Title: IFRD1 Uncharacterized protein in Gallus gallus [F1NXH4]

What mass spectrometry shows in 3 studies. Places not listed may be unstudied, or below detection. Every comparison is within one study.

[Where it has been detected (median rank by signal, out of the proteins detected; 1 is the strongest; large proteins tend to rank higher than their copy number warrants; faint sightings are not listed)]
- DT40 cells  #2200 of 5100 (2 studies, 1900 to 2500)

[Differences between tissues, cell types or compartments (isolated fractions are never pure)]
- Gallus gallus embryo cells | migrasomes (collagen) vs cell body | 2.3-fold lower (n=3)
- Gallus gallus embryo cells | migrasomes (trypsin) vs cell body | 2.3-fold lower (n=2)